## I1KHT0, RRM domain-containing protein, Glycine max

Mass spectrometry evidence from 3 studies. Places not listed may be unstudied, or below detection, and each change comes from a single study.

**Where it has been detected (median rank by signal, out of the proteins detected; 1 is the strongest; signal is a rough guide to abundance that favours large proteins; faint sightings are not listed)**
leaf [#1700 of 7200 (1 study)]
alternative protein food [#1800 of 4300 (1 study)]
seed [#2300 of 3500 (1 study)]